Title: Homo sapiens ALDH1B1 – Aldehyde dehydrogenase X, mitochondrial (entries 1 to 266 of 1064)

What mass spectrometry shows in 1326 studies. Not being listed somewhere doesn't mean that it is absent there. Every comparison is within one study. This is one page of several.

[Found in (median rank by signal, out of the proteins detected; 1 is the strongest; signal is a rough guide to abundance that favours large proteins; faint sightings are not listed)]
• temporal artery: #51 of 4200 (1 study)
• C3A cells: #70 of 3400 (1 study)
• occipital artery: #82 of 4200 (1 study)
• HepAD38 cells: #85 of 4400 (1 study)
• pancreatic β-like cell spheroids: #75 of 2400 (1 study)
• transplanted colon organoids: #130 of 4700 (1 study)
• GP2d cells: #160 of 6200 (1 study)
• RC-K8 cells: #190 of 7800 (1 study)
• hepatocyte spheroids: #120 of 3200 (3 studies, 98 to 240)
• UPMM2 cells: #120 of 3000 (1 study)
• RH36 cells: #170 of 4300 (1 study)
• 92-1 cells: #140 of 2900 (1 study)
• SW1463 cells: #240 of 8600 (1 study)
• proximal tubular epithelial cells: #220 of 6400 (1 study)
• KCNR cells: #270 of 8700 (1 study)
• kidney tubulointerstitium: #240 of 6800 (1 study)
• hepatocytes: #180 of 3500 (7 studies, 110 to 370)
• UPMM3 cells: #180 of 3200 (1 study)
• GSC456 glioblastoma stem cells: #280 of 7000 (1 study)
• colon organoids: #190 of 3300 (3 studies, 190 to 1000)
• HepG2 cells: #250 of 5700 (20 studies, middle half 150 to 370)
• OE19 cells: #200 of 3200 (1 study)
• Mast97 cells: #320 of 8700 (1 study)
• PEO1 cells: #280 of 6300 (1 study)
• MAST109 cells: #330 of 8700 (1 study)
• bone marrow stromal stem cells: #230 of 3700 (1 study)
• astrocytes (Homo sapiens with Severe acute respiratory syndrome coronavirus 2): #280 of 5600 (1 study)
• liver spheroids: #240 of 3700 (2 studies, 180 to 310)
• LS180 cells: #420 of 11000 (1 study)
• kidney: #210 of 2700 (10 studies, middle half 190 to 270)
• NCH82 cells: #210 of 2600 (1 study)
• 1411H cells: #180 of 2100 (1 study)
• colon goblet cells: #350 of 6800 (1 study)
• RCC4 cells: #340 of 6300 (1 study)
• liver: #290 of 4700 (21 studies, middle half 160 to 400)
• podocytes: #220 of 2700 (2 studies, 190 to 250)
• infrarenal aorta: #220 of 2300 (1 study)
• astrocytes (Homo sapiens with Human immunodeficiency virus 1 with Severe acute respiratory syndrome coronavirus 2): #330 of 5600 (1 study)
• left atrium: #330 of 5300 (1 study)
• amniotic fluid cells: #240 of 2700 (1 study)
• femoral artery: #270 of 3600 (1 study)
• GAMG cells: #370 of 6600 (1 study)
• colon submucosa/wall: #250 of 3000 (1 study)
• mammary epithelial and breast cancer cell lines: #300 of 4300 (1 study)
• kidney cortex: #320 of 4600 (2 studies, 220 to 420)
• kidney tubules: #340 of 5000 (1 study)
• carotid artery: #220 of 2200 (1 study)
• choroid plexus organoids: #390 of 6300 (1 study)
• thoracic aorta: #400 of 6800 (1 study)
• colorectal tumor: #320 of 4000 (5 studies, 180 to 570)
• enteroids: #400 of 6300 (1 study)
• patient-derived tumoroids: #420 of 6600 (1 study)
• BT12 cells: #250 of 2400 (1 study)
• HCC827 cells: #360 of 4500 (2 studies, 300 to 420)
• myospheres: #270 of 2500 (1 study)
• LS174T cells: #370 of 4700 (2 studies, 330 to 410)
• KYSE-270 cells: #500 of 8300 (1 study)
• colon mucosa: #340 of 3700 (4 studies, 320 to 460)
• umbilical artery: #120 of 500 (1 study)
• OMM2.3 cells: #320 of 3300 (1 study)
• colorectal adenoma: #430 of 5200 (2 studies, 370 to 490)
• intestinal epithelial cell monolayers: #450 of 5500 (1 study)
• OMM2.5 cells: #360 of 3400 (1 study)
• jejunal enteroids: #510 of 6700 (1 study)
• valve interstitial cells: #540 of 7600 (1 study)
• VL-17A cells: #490 of 6100 (1 study)
• brown adipocytes: #350 of 3100 (1 study)
• endometrium: #410 of 4000 (1 study)
• A549 cells (Homo sapiens with Human adenovirus C serotype 5): #490 of 5600 (1 study)
• KM12C cells: #540 of 6800 (1 study)
• hepatic stellate cells: #520 of 6400 (1 study)
• medulla oblongata: #350 of 2900 (1 study)
• carotid atherosclerotic plaque: #370 of 3000 (2 studies, 200 to 540)
• liver metastasis: #570 of 7000 (1 study)
• imBMEP-A cells: #410 of 3500 (1 study)
• Caki-1 cells: #320 of 2200 (1 study)
• iris: #360 of 2800 (1 study)
• UPMD2 cells: #390 of 3200 (1 study)
• SaOS-2 cells: #520 of 5400 (2 studies, 300 to 730)
• NCM460 cells: #260 of 1300 (1 study)
• colon: #460 of 4300 (9 studies, middle half 360 to 750)
• osteosarcoma cells: #600 of 7100 (1 study)
• primary hepatocytes: #500 of 4900 (3 studies, 410 to 610)
• bladder cancer cell lines: #500 of 4900 (1 study)
• NUGC cells: #340 of 2200 (1 study)
• OV231 cells: #610 of 7200 (1 study)
• circulating osteoprogenitor cells: #390 of 2900 (1 study)
• SGBS preadipocytes: #370 of 2600 (1 study)
• pancreatic tumor stroma: #320 of 1900 (1 study)
• soleus muscle: #510 of 4700 (2 studies)
• seminal vesicle: #320 of 1800 (1 study)
• HMC3 cells: #680 of 8100 (2 studies, 580 to 780)
• Huh7 cells (Homo sapiens with Severe acute respiratory syndrome coronavirus 2): #600 of 5900 (2 studies, 410 to 780)
• appendix: #350 of 2000 (1 study)
• sensorimotor cortex: #450 of 3200 (1 study)
• SK-MEL-28 cells: #680 of 7000 (2 studies, 470 to 880)
• MDA-MB-435 cells: #370 of 2000 (1 study)
• iPSC-derived cardiac cells: #680 of 6800 (1 study)
• kidney tubular epithelial cells: #800 of 9200 (1 study)
• SKOV3-IP1 cells: #660 of 6300 (1 study)
• mesenchymal stem cells: #580 of 4800 (4 studies, 380 to 1300)
• rectal cancer: #530 of 4000 (1 study)
• VCaP cells: #670 of 6300 (2 studies, 350 to 990)
• Flp-In T-REx 293 cells: #770 of 8300 (1 study)
• DAOY cells: #650 of 5900 (2 studies, 290 to 1000)
• NCI-H23 cells: #630 of 5400 (2 studies, 380 to 880)
• RD cells: #760 of 7700 (2 studies, 200 to 1300)
• low-grade serous ovarian carcinoma cell lines: #640 of 5500 (1 study)
• pheochromocytoma cells: #520 of 3600 (1 study)
• HBLAK cells: #430 of 2400 (1 study)
• fibroblasts (Homo sapiens with Human betaherpesvirus 5): #720 of 6900 (1 study)
• stem cell-derived cerebral organoids: #660 of 5600 (1 study)
• OECM-1 cells: #720 of 6700 (1 study)
• BE(2)-C cells: #780 of 7400 (1 study)
• HEK293T cells (Homo sapiens with Severe acute respiratory syndrome coronavirus 2): #660 of 5200 (1 study)
• jejunal mucosa: #730 of 6400 (1 study)
• KM12SM cells: #750 of 6700 (1 study)
• N/TERT-1 keratinocytes: #760 of 6900 (1 study)
• MNT-1 cells: #700 of 5800 (2 studies, 310 to 1100)
• HepaRG cells: #440 of 2200 (3 studies, 290 to 480)
• MD55A3 cells: #820 of 7700 (1 study)
• adipocytes: #570 of 3700 (2 studies, 290 to 860)
• pluripotent stem cells: #710 of 5600 (1 study)
• H4 cells: #680 of 5100 (1 study)
• LS1034 cells: #850 of 7900 (1 study)
• 293T cells (Homo sapiens with Severe acute respiratory syndrome coronavirus 2): #840 of 7600 (1 study)
• coronary artery: #290 of 880 (1 study)
• gastric tumor stroma: #390 of 1500 (1 study)
• HLE-B3 cells: #670 of 4600 (1 study)
• embryonic stem cells: #830 of 7100 (6 studies, 370 to 1400)
• right atrium: #710 of 5200 (2 studies, 590 to 840)
• lymphoma cell lines: #940 of 9100 (1 study)
• prostate: #500 of 2500 (3 studies, 460 to 2400)
• ERα-CALUX cells: #680 of 4700 (1 study)
• ARPE-19 cells: #810 of 6600 (2 studies, 680 to 930)
• medulloblastoma: #880 of 7700 (2 studies, 750 to 1000)
• A-498 cells: #730 of 5300 (2 studies, 460 to 1000)
• pancreas: #680 of 4500 (5 studies, 560 to 950)
• diffuse intrinsic pontine glioma cells: #510 of 2600 (1 study)
• ileum: #600 of 3500 (1 study)
• RKO cells: #700 of 4700 (8 studies, middle half 630 to 1100)
• KM12L4a cells: #760 of 5600 (1 study)
• olfactory neuroepithelial cells: #550 of 2900 (1 study)
• A549 cells (Homo sapiens with Simian adenovirus Y25 with Severe acute respiratory syndrome coronavirus 2): #820 of 6400 (1 study)
• midbrain organoids: #680 of 4400 (2 studies, 620 to 740)
• pericytes: #840 of 6500 (1 study)
• HEK293 Flp-In cells: #950 of 8400 (1 study)
• myotubes: #520 of 2500 (3 studies, 320 to 750)
• H441 cells: #910 of 7600 (3 studies, 890 to 1700)
• colorectal cancer organoids: #710 of 4600 (4 studies, 240 to 930)
• metastatic pancreatic ductal adenocarcinoma tumor: #880 of 7000 (1 study)
• 1321N1 cells: #1100 of 11000 (1 study)
• pericytes (Homo sapiens with Human immunodeficiency virus 1 with Severe acute respiratory syndrome coronavirus 2): #860 of 6500 (1 study)
• A549 cells: #840 of 6200 (30 studies, middle half 700 to 1100)
• intestine: #550 of 2600 (1 study)
• pancreatic tumor: #770 of 5100 (4 studies, 660 to 960)
• urinary bladder: #600 of 3100 (2 studies, 340 to 860)
• NT2 cells: #850 of 6100 (2 studies, 680 to 1000)
• induced pluripotent stem cells: #910 of 7000 (20 studies, middle half 760 to 1200)
• 451Lu cells: #690 of 4000 (1 study)
• SW48 cells: #640 of 3400 (1 study)
• DLD-1 cells: #720 of 4200 (8 studies, middle half 630 to 810)
• NCI-H660 cells: #1100 of 9500 (1 study)
• Panc 10.05 cells: #830 of 5500 (1 study)
• cultured cancer cells: #1000 of 8300 (1 study)
• pericytes (Homo sapiens with Severe acute respiratory syndrome coronavirus 2): #920 of 6500 (1 study)
• HFFF2 cells: #930 of 6700 (1 study)
• type 2 skeletal muscle fibers: #500 of 1900 (1 study)
• medulloblastoma tumor: #1000 of 8300 (1 study)
• Hep3B2.1-7 cells: #920 of 6600 (1 study)
• KMS-34 cells: #780 of 4700 (1 study)
• LNCaP cells: #810 of 5000 (8 studies, middle half 540 to 910)
• iPSC-derived cardiomyocytes: #890 of 6000 (7 studies, 430 to 2300)
• NUGC-4 cells: #560 of 2300 (1 study)
• iPSC-derived astrocytes: #960 of 6800 (4 studies, 660 to 1100)
• cultured adipocytes: #900 of 6000 (1 study)
• meibomian gland carcinoma cells: #720 of 3800 (1 study)
• skin tumor: #950 of 6500 (1 study)
• HFFF-TERT fibroblasts (Homo sapiens with Human betaherpesvirus 5): #980 of 7000 (2 studies, 490 to 1500)
• middle temporal gyrus: #680 of 3200 (1 study)
• A549-ACE2 cells (Homo sapiens with Severe acute respiratory syndrome coronavirus 2): #900 of 5700 (3 studies, 820 to 1000)
• U2OS cells: #880 of 5400 (17 studies, middle half 590 to 1000)
• 293T cells: #870 of 5400 (2 studies, 830 to 920)
• bone marrow mesenchymal stem cells: #750 of 4000 (3 studies, 410 to 1400)
• H9 embryonic stem cells: #800 of 4600 (1 study)
• A549 cells (Homo sapiens with Influenza B virus): #870 of 5300 (1 study)
• HEK293T cells: #860 of 5100 (48 studies, middle half 630 to 1200)
• LNCaP AI cells: #1000 of 6700 (1 study)
• MEL202 R625G-DEG cells: #1100 of 7900 (1 study)
• A549-ACE2 cells: #920 of 5700 (3 studies, 860 to 1100)
• NB1 cells: #1100 of 8300 (2 studies, 1000 to 1200)
• synovial fibroblasts: #950 of 6000 (1 study)
• SW620 cells: #990 of 6500 (5 studies, 560 to 1400)
• SK-N-BE(2) cells: #1000 of 6600 (2 studies, 920 to 1100)
• peripheral blood AML blasts: #920 of 5500 (1 study)
• acute myeloid leukemia cells: #810 of 4300 (1 study)
• iPSC-derived cardiomyocyte differentiation culture: #820 of 4400 (1 study)
• left atrial appendage: #580 of 2200 (1 study)
• N/TERT keratinocytes: #850 of 4700 (1 study)
• SK-OV-3 cells: #820 of 4400 (4 studies, 790 to 1500)
• germinal vesicle oocytes: #980 of 6000 (1 study)
• bone marrow mesenchymal stromal cells: #880 of 4800 (2 studies, 440 to 1300)
• A2780 cells: #990 of 6100 (4 studies, 580 to 1800)
• NCI-H929 cells: #1200 of 8500 (1 study)
• Caco-2 cells (Homo sapiens with Severe acute respiratory syndrome coronavirus 2): #910 of 5100 (4 studies, 580 to 1100)
• skeletal muscle: #570 of 2000 (16 studies, middle half 410 to 840)
• temporal lobe: #780 of 3800 (1 study)
• A549 cells (Homo sapiens with Influenza A virus): #1100 of 7100 (4 studies, 900 to 1500)
• prostate cancer cells: #1100 of 7100 (3 studies, 530 to 1400)
• jejunal enterocytes: #1000 of 6200 (1 study)
• anus: #650 of 2600 (1 study)
• left ventricle myocardium: #680 of 2700 (2 studies, 380 to 970)
• myoblasts: #670 of 2700 (2 studies, 360 to 980)
• OVCAR-3 cells: #1100 of 7300 (3 studies, 1100 to 1600)
• Huh7 cells (Homo sapiens with SARS coronavirus): #1000 of 6500 (1 study)
• skeletal muscle fibers: #630 of 2300 (6 studies, 470 to 860)
• RPTEC/TERT1 cells: #760 of 3300 (2 studies, 610 to 910)
• fibroblastic foci: #590 of 2000 (2 studies, 500 to 680)
• HMy2.C1R cells: #1200 of 7700 (1 study)
• 143B cells: #900 of 4500 (1 study)
• duodenum: #490 of 1300 (2 studies, 420 to 550)
• WM239A cells: #1100 of 7200 (1 study)
• T-REx-293 cells: #1100 of 7100 (2 studies, 990 to 1300)
• HK-2 cells (Homo sapiens with Severe acute respiratory syndrome coronavirus 2): #880 of 4300 (1 study)
• SK-MEL-2 cells: #1100 of 6600 (1 study)
• MEG-01 cells: #1100 of 7300 (2 studies, 1100 to 1200)
• HBEC3-KT cells: #910 of 4600 (1 study)
• K029A cells: #1100 of 6600 (1 study)
• cardiac microtissue: #770 of 3300 (1 study)
• HAP1 cells: #1100 of 7000 (12 studies, middle half 910 to 1300)
• hepatocyte-like cells: #770 of 3300 (1 study)
• peripheral blood leukemia cells: #1000 of 5600 (3 studies, 940 to 1100)
• tubulointerstitium: #490 of 1300 (1 study)
• neural stem cells: #1200 of 8400 (2 studies)
• muscle-tendon tissue: #750 of 3000 (1 study)
• HL-60 cells: #930 of 4600 (6 studies, 580 to 1900)
• pancreatic cancer cells: #1100 of 6300 (3 studies, 190 to 2500)
• SW480 and SW620 cells: #840 of 3700 (1 study)
• iPSC-derived podocytes: #810 of 3400 (1 study)
• PLB-985 cells: #1100 of 5900 (1 study)
• MCF10A cells: #940 of 4500 (10 studies, middle half 740 to 1100)
• ileal surface epithelium: #450 of 1100 (1 study)
• Hs 578T cells: #1100 of 5800 (1 study)
• Caco-2 cells: #980 of 4900 (6 studies, 620 to 2600)
• Huh7 cells (Homo sapiens with MERS coronavirus): #1200 of 6900 (1 study)
• CD34+ hematopoietic stem/progenitor cells: #1200 of 7000 (1 study)
• Huh7 cells: #1200 of 7300 (10 studies, middle half 880 to 1500)
• A431 cells: #1100 of 6200 (4 studies, 1000 to 2100)
• dermis: #710 of 2500 (2 studies, 460 to 960)
• heart left ventricle: #930 of 4300 (4 studies, 780 to 1300)
• HCT116 cells: #1000 of 5300 (33 studies, middle half 800 to 1200)
• liver microtissues: #510 of 1300 (1 study)
• SNU-C5 cells (Homo sapiens with Escherichia coli): #1400 of 9100 (1 study)
• UM-UC-3 cells: #920 of 4100 (2 studies, 770 to 1100)
• testis: #880 of 3900 (2 studies, 870 to 900)
• HK-2 cells: #970 of 4600 (2 studies, 800 to 1100)
• proximal colon: #560 of 1600 (1 study)
• mitral valve: #780 of 3000 (1 study)
• ovarian tumor: #1200 of 7300 (3 studies, 870 to 2400)
• pancreatic cancer cell lines: #850 of 3500 (1 study)
• cancer cell lines: #1200 of 6900 (2 studies, 810 to 1600)
• cortical organoids: #1000 of 4900 (4 studies, 850 to 1700)
• urothelial tumor cells: #880 of 3700 (1 study)
• 2-cell embryo: #1100 of 6100 (1 study)
• granulosa cells: #920 of 4000 (4 studies, 850 to 1500)
• NCI-H292 cells: #660 of 2000 (1 study)